Mus musculus Vipr2 (Vasoactive intestinal polypeptide receptor 2)

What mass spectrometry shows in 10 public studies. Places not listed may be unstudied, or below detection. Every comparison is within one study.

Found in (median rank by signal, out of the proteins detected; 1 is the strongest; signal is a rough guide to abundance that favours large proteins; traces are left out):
  lung: rank 3800 of 8400 (3 studies, 3600 to 6600)
  MIN6 cells: rank 4000 of 8300 (1 study)
  retina: rank 3800 of 6700 (4 studies, 3100 to 4200)
  pancreas: rank 4700 of 7400 (2 studies)

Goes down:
  cerulein-induced acute pancreatitis vs sham [pancreas of mice]: 1.6-fold (n=6)